== TGGT1_220510 – Uncharacterized protein in Toxoplasma gondii ==

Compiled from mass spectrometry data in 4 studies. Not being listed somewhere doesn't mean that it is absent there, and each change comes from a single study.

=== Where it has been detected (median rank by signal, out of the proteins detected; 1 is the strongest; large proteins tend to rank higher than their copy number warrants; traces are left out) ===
tachyzoites — rank 1400 of 4400 (3 studies, 1100 to 1400)
cultured cells — rank 1200 of 2600 (1 study)

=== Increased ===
iron depletion (deferoxamine) vs control, in Toxoplasma gondii GT1 tachyzoites purified from infected human foreskin fibroblast cultures: 1.7-fold (n=3)